## XP_001236782.2 (ubiquitin thioesterase OTUB1), Gallus gallus

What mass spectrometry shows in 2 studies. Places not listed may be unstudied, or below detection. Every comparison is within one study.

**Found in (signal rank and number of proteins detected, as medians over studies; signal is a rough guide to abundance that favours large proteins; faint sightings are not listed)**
DF-1 cells | #190 of 2800 (1 study)
DF-1 cells (Gallus gallus with Infectious bursal disease virus) | #240 of 2900 (1 study)
egg tooth | #400 of 1400 (1 study)
upper beak epithelium | #430 of 1500 (1 study)